Cyrib CYFIP-related Rac1 interactor B in Mus musculus (entries 1 to 241 of 482)

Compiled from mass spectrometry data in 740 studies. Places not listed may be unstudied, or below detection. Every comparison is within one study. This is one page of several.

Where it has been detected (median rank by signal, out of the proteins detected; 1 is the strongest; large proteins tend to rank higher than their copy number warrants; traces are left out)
• Hoxb8-derived neutrophils — rank 51 of 3900 (1 study)
• Hoxb8 progenitor cells — rank 90 of 4800 (1 study)
• midbrain — rank 100 of 5100 (1 study)
• γδT17 cells — rank 120 of 6100 (1 study)
• activated CD4+ T cells — rank 130 of 4600 (2 studies, 120 to 140)
• immortalized macrophages — rank 110 of 3400 (2 studies, 34 to 190)
• AML cells — rank 150 of 5600 (1 study)
• spinal cord macrophages — rank 230 of 8400 (1 study)
• microglia — rank 200 of 5600 (10 studies, middle half 140 to 360)
• forearm bone — rank 220 of 6400 (1 study)
• femur — rank 220 of 6200 (1 study)
• activated splenocytes — rank 200 of 5000 (1 study)
• natural killer cells — rank 200 of 4600 (2 studies, 190 to 210)
• pelvis — rank 230 of 6100 (1 study)
• peritoneal macrophages — rank 250 of 6800 (1 study)
• bone marrow monocytes — rank 200 of 4100 (1 study)
• cultured hippocampal neurons — rank 210 of 4400 (1 study)
• marginal zone B cells — rank 230 of 4900 (1 study)
• splenic marginal zone B cells — rank 230 of 4900 (1 study)
• calvaria — rank 230 of 4600 (1 study)
• monocytic MDSCs — rank 140 of 1900 (1 study)
• activated B cells — rank 320 of 7800 (2 studies, 320 to 330)
• MutuDC cells — rank 300 of 6400 (1 study)
• cultured microglia — rank 320 of 7000 (1 study)
• corpus callosum — rank 270 of 5100 (2 studies, 240 to 300)
• preosteoclasts — rank 300 of 5600 (1 study)
• spleen — rank 330 of 6300 (12 studies, middle half 250 to 520)
• cortical GFP-negative cells — rank 260 of 3900 (2 studies, 160 to 370)
• lens fiber cells — rank 200 of 2300 (1 study)
• blood myeloid cells — rank 340 of 6000 (1 study)
• naive CD8+ T cells — rank 310 of 4700 (2 studies, 290 to 330)
• spleen B cells — rank 350 of 5900 (2 studies, 290 to 410)
• alveolar macrophages — rank 310 of 4000 (1 study)
• thalamus — rank 360 of 5200 (2 studies, 310 to 400)
• bone marrow neutrophils — rank 300 of 3700 (4 studies, 100 to 380)
• primary neurons — rank 480 of 9200 (1 study)
• cytotoxic T cells — rank 420 of 6600 (5 studies, 350 to 520)
• dorsal root ganglion macrophages — rank 230 of 1900 (1 study)
• naive CD4+ T cells — rank 310 of 3500 (4 studies, 190 to 390)
• hematopoietic progenitor cells — rank 450 of 6600 (1 study)
• lung neutrophils — rank 350 of 4000 (2 studies, 130 to 570)
• T-cell blasts — rank 360 of 4100 (1 study)
• spleen T cells — rank 330 of 3300 (1 study)
• cerebral cortex — rank 400 of 4400 (16 studies, middle half 370 to 640)
• CD4+ T cells — rank 480 of 6100 (9 studies, middle half 260 to 590)
• bone marrow inflammatory monocytes — rank 500 of 6700 (1 study)
• frontal cortex — rank 410 of 4200 (3 studies, 330 to 540)
• striatum — rank 440 of 4700 (11 studies, middle half 420 to 560)
• synovial fluid — rank 280 of 2000 (1 study)
• RAW264.7 cells (Mus musculus with Streptococcus suis) — rank 340 of 2800 (1 study)
• myeloid-derived suppressor cells — rank 120 of 340 (1 study)
• bone marrow — rank 450 of 4400 (4 studies, 290 to 550)
• CD8+ T cells — rank 550 of 6500 (15 studies, middle half 450 to 710)
• Hoxb8-derived macrophages — rank 490 of 5100 (2 studies, 270 to 700)
• mammary xenograft tumor (Homo sapiens with Mus musculus) — rank 640 of 8100 (1 study)
• hypothalamus — rank 450 of 3900 (9 studies, middle half 370 to 470)
• bone marrow-derived macrophages — rank 430 of 3600 (13 studies, middle half 300 to 730)
• brain — rank 480 of 4400 (47 studies, middle half 360 to 720)
• peritoneal exudate cells — rank 500 of 4700 (1 study)
• splenic CD4+ T cells — rank 300 of 1700 (1 study)
• hippocampus — rank 470 of 4100 (47 studies, middle half 420 to 650)
• 1-cell embryo — rank 370 of 2500 (1 study)
• lens — rank 430 of 3100 (2 studies, 380 to 480)
• caudate putamen — rank 300 of 1500 (1 study)
• 2-cell embryo — rank 370 of 2200 (1 study)
• macrophages — rank 580 of 5500 (2 studies, 410 to 750)
• Th2 cells — rank 690 of 7200 (2 studies, 600 to 770)
• brainstem — rank 580 of 5000 (2 studies, 490 to 660)
• nucleus accumbens — rank 340 of 1700 (4 studies, 280 to 440)
• blood progenitor cells — rank 750 of 8300 (1 study)
• Hepa 1-6 cells — rank 730 of 7800 (1 study)
• B cells — rank 650 of 6000 (3 studies, 200 to 1100)
• ventral tegmental area — rank 480 of 3200 (1 study)
• induced regulatory T cells — rank 510 of 3800 (1 study)
• ventral mesencephalon — rank 320 of 1500 (1 study)
• medial forebrain bundle — rank 330 of 1500 (1 study)
• bone marrow-derived dendritic cells — rank 460 of 2900 (2 studies, 250 to 680)
• blood basophils — rank 530 of 3700 (1 study)
• forebrain — rank 600 of 4700 (2 studies, 480 to 720)
• RAW264.7 cells — rank 610 of 4900 (5 studies, 400 to 1400)
• hippocampal graft (Homo sapiens with Mus musculus) — rank 780 of 7600 (1 study)
• osteoclasts — rank 530 of 3400 (1 study)
• cortex — rank 450 of 2500 (5 studies, 240 to 470)
• mixed forebrain culture — rank 520 of 3300 (1 study)
• olfactory bulb — rank 550 of 3600 (3 studies, 450 to 860)
• dentate gyrus granule cell layer — rank 560 of 3700 (1 study)
• spermatocytes — rank 760 of 7000 (1 study)
• pre-B cells — rank 500 of 3000 (2 studies, 390 to 610)
• kidney abscess (Mus musculus with Staphylococcus aureus) — rank 420 of 2100 (1 study)
• cortico-hippocampal neurons — rank 580 of 3800 (1 study)
• spinal cord — rank 540 of 3300 (6 studies, 400 to 970)
• inhibitory forebrain neurons — rank 590 of 3800 (1 study)
• activated T cells — rank 460 of 2300 (1 study)
• thymus — rank 860 of 7800 (3 studies, 510 to 1100)
• BMA3.1A7 cells — rank 730 of 5500 (1 study)
• leukemia stem cells — rank 770 of 6100 (2 studies, 410 to 1100)
• hippocampal neurons — rank 840 of 7300 (2 studies, 670 to 1000)
• lymph node T cells — rank 830 of 7000 (1 study)
• cerebellum — rank 600 of 3600 (11 studies, middle half 510 to 810)
• medial prefrontal cortex — rank 490 of 2400 (1 study)
• round spermatids — rank 800 of 6100 (2 studies, 730 to 860)
• Hoxb8-FL cells — rank 530 of 2600 (1 study)
• T cells — rank 740 of 5100 (4 studies, 280 to 1000)
• gonadal white adipocytes — rank 910 of 7600 (1 study)
• Ba/F3 cells — rank 750 of 4900 (3 studies, 500 to 830)
• liver-recruited macrophages — rank 730 of 4600 (1 study)
• intestinal dendritic cells — rank 260 of 580 (1 study)
• abscess interface (Mus musculus with Staphylococcus aureus) — rank 500 of 2200 (1 study)
• peripheral nerve — rank 590 of 2900 (1 study)
• IMG microglial cells — rank 960 of 7700 (2 studies, 820 to 1100)
• hippocampal CA pyramidal cell layer — rank 680 of 3800 (1 study)
• bone marrow pro/pre-B cells — rank 730 of 4200 (1 study)
• testis — rank 840 of 5500 (8 studies, middle half 650 to 1000)
• spinal cord stem cell cultures — rank 800 of 4900 (1 study)
• bone marrow-derived dendritic cells (Mus musculus with Murine coronavirus) — rank 580 of 2600 (1 study)
• KPK cells — rank 700 of 3700 (1 study)
• MIN6 cells — rank 870 of 5600 (2 studies, 45 to 1700)
• J774A.1 cells — rank 900 of 5900 (1 study)
• Th17 cells — rank 790 of 4600 (2 studies, 330 to 1300)
• hippocampal slice culture — rank 490 of 1800 (1 study)
• sciatic nerve — rank 870 of 5500 (6 studies, 580 to 1300)
• prefrontal cortex — rank 880 of 5600 (4 studies, 760 to 920)
• MH22a cells — rank 970 of 6300 (1 study)
• ascites — rank 470 of 1500 (2 studies, 360 to 590)
• Pfa1 cells — rank 800 of 4100 (1 study)
• Neuro-2a cells — rank 740 of 3500 (3 studies, 530 to 1500)
• splenic red pulp macrophages — rank 1000 of 6400 (1 study)
• BV-2 cells — rank 1000 of 6100 (4 studies, 360 to 1500)
• mast cells — rank 1000 of 6600 (1 study)
• bEnd.3 cells — rank 940 of 5300 (2 studies, 680 to 1200)
• cortical neurons — rank 910 of 4900 (9 studies, middle half 720 to 1300)
• spermatogonia — rank 1000 of 5900 (2 studies, 910 to 1100)
• bronchoalveolar lavage fluid — rank 580 of 1900 (2 studies, 480 to 670)
• fetal liver HSPCs — rank 820 of 3800 (1 study)
• cortical neurons (Mus musculus with West Nile virus) — rank 950 of 4800 (1 study)
• muscle stem cells — rank 1100 of 6900 (1 study)
• preMegE bone marrow progenitors — rank 900 of 4200 (1 study)
• cortical thymic epithelial cells — rank 760 of 2900 (1 study)
• gastruloids — rank 1000 of 5000 (1 study)
• hepatocellular carcinoma tumor — rank 470 of 1100 (1 study)
• muscle — rank 850 of 3500 (2 studies, 630 to 1100)
• suprachiasmatic nucleus — rank 560 of 1500 (1 study)
• forebrain excitatory neurons — rank 980 of 4700 (1 study)
• soleus muscle — rank 1000 of 4500 (6 studies, 540 to 1800)
• lineage-negative bone marrow cells — rank 940 of 4000 (1 study)
• LM3 cells — rank 1200 of 5800 (1 study)
• spinal cord neural stem cells — rank 1100 of 5400 (1 study)
• Purkinje cells — rank 790 of 2600 (1 study)
• peritoneal mast cells — rank 1100 of 4700 (1 study)
• embryonic cerebral cortex — rank 1200 of 6200 (2 studies, 850 to 1600)
• motor cortex — rank 710 of 2100 (1 study)
• lung tumor — rank 1100 of 5000 (2 studies, 1000 to 1200)
• circle of Willis — rank 1000 of 4000 (1 study)
• cortical cultures — rank 1000 of 4200 (1 study)
• LLC cells — rank 1200 of 5500 (1 study)
• bone marrow stromal cells — rank 460 of 800 (1 study)
• retina — rank 1100 of 4500 (11 studies, middle half 1100 to 1500)
• bone marrow-derived macrophages (Mus musculus with Mycobacterium avium) — rank 760 of 2100 (1 study)
• CGR8 cells — rank 1300 of 6000 (1 study)
• lung — rank 1200 of 5400 (20 studies, middle half 960 to 1600)
• saliva — rank 890 of 2700 (1 study)
• C2C12 cells — rank 1300 of 6100 (2 studies, 930 to 1700)
• diaphragm — rank 1400 of 6100 (1 study)
• tibialis anterior muscle — rank 770 of 2000 (3 studies, 740 to 1300)
• KP-1 cells — rank 1100 of 3600 (1 study)
• skeletal muscle — rank 1000 of 3300 (15 studies, middle half 950 to 1400)
• cortical cultures (Mus musculus with Human alphaherpesvirus 1) — rank 1100 of 4100 (1 study)
• preCFU-E bone marrow progenitors — rank 1200 of 4400 (1 study)
• rectus femoris muscle — rank 930 of 2700 (1 study)
• pancreatic cancer organoids — rank 1300 of 5100 (1 study)
• embryonic stem cells — rank 1300 of 5000 (25 studies, middle half 1100 to 1500)
• C2C12 myoblasts — rank 750 of 1700 (1 study)
• neural retina — rank 1400 of 6200 (2 studies, 860 to 2000)
• immortalized bone marrow-derived macrophages — rank 1200 of 4800 (4 studies, 600 to 1600)
• ileum — rank 1400 of 6100 (1 study)
• E0771 cells — rank 1400 of 6000 (1 study)
• subcutaneous white adipose tissue — rank 1400 of 6100 (3 studies, 1200 to 2100)
• AML12 cells — rank 1200 of 4100 (3 studies, 1100 to 1300)
• neuroblastoma tumor — rank 1700 of 8200 (2 studies, 1400 to 1900)
• ovary — rank 1500 of 6900 (2 studies, 1400 to 1700)
• iKras PDAC cells — rank 1300 of 5100 (1 study)
• B16 cells — rank 1400 of 5600 (1 study)
• ML-1 cells — rank 1600 of 7000 (1 study)
• quadriceps muscle — rank 1000 of 3100 (3 studies, 540 to 2000)
• B16-F10 cells — rank 1600 of 7400 (1 study)
• thoracic aorta — rank 1700 of 7900 (1 study)
• blood plasma — rank 640 of 1100 (3 studies, 530 to 730)
• epididymal white adipose tissue — rank 1400 of 5500 (4 studies, 1400 to 2300)
• sublingual gland — rank 1200 of 3900 (1 study)
• anterior presomitic mesoderm — rank 1700 of 7500 (1 study)
• neocortex — rank 1400 of 5100 (1 study)
• NIH-3T3 cells — rank 1400 of 4900 (7 studies, 840 to 3600)
• somites — rank 1700 of 7500 (1 study)
• dorsal root ganglion — rank 1800 of 7900 (3 studies, 1200 to 1900)
• colon — rank 1200 of 3700 (10 studies, middle half 1100 to 1400)
• pluripotent stem cells — rank 1700 of 7000 (1 study)
• brain endothelial cells — rank 1400 of 4900 (4 studies, 1300 to 2100)
• C2C12 myotubes — rank 1300 of 3800 (3 studies, 500 to 2500)
• NSC-34 cells — rank 1700 of 6300 (1 study)
• N9 microglia — rank 1700 of 6300 (1 study)
• posterior presomitic mesoderm — rank 1800 of 7400 (1 study)
• pancreatic cancer cells — rank 1800 of 7100 (1 study)
• cortical projection neurons — rank 800 of 1400 (1 study)
• embryonic fibroblasts — rank 1500 of 4800 (24 studies, middle half 1300 to 1800)
• adipose tissue — rank 1700 of 6500 (1 study)
• lung adenocarcinoma cells — rank 1600 of 5500 (1 study)
• CLU177 cells — rank 1400 of 4100 (1 study)
• muscle satellite cells — rank 1100 of 2700 (1 study)
• cardiac outflow tract — rank 1700 of 6200 (1 study)
• granulosa cells — rank 1200 of 3200 (1 study)
• gastrocnemius muscle — rank 1300 of 3400 (5 studies, 1100 to 1700)
• astrocytes — rank 1800 of 6800 (2 studies, 1400 to 2300)
• pancreatic islets — rank 1700 of 5900 (5 studies, 1000 to 2600)
• mIMCD-3 cells — rank 1600 of 5100 (2 studies, 1400 to 1800)
• intestine — rank 1700 of 6000 (4 studies, 1500 to 2700)
• stomach — rank 2000 of 7700 (3 studies, 1300 to 2600)
• muscle-tendon junction — rank 1300 of 3400 (1 study)
• liver sinusoidal endothelial cells — rank 1800 of 6500 (1 study)
• neural progenitor cells — rank 1500 of 4600 (2 studies, 920 to 2100)
• tenocytes — rank 1800 of 6200 (1 study)
• pancreas — rank 1900 of 7400 (2 studies, 1800 to 2100)
• head — rank 1700 of 5800 (1 study)
• pericytes — rank 1600 of 5000 (1 study)
• lung tumor-derived cells — rank 980 of 1800 (1 study)
• dentate gyrus — rank 1400 of 3800 (2 studies, 1400 to 1500)
• aortic arch — rank 950 of 1700 (1 study)
• Pfa1 embryonic fibroblasts — rank 1200 of 2800 (1 study)
• distal colon — rank 1800 of 6000 (1 study)
• 3T3-L1 adipocytes — rank 1300 of 3000 (1 study)
• hepatoma cells — rank 2200 of 8600 (1 study)
• fibroblasts — rank 1900 of 6400 (2 studies, 1500 to 2300)
• triceps brachii muscle — rank 1100 of 2000 (1 study)
• tail tendon — rank 1200 of 2300 (1 study)
• proximal colon — rank 1900 of 5900 (1 study)
• retinal progenitor cells — rank 1700 of 4700 (1 study)
• pancreatic epithelial cells — rank 1800 of 5400 (1 study)
• gonadal adipose tissue — rank 2000 of 6400 (1 study)
• mammary tumor cells — rank 1300 of 2800 (2 studies, 890 to 1700)
• back skin — rank 1500 of 3600 (1 study)
• glomeruli — rank 2500 of 9700 (1 study)
• nucleus pulposus — rank 1600 of 4300 (1 study)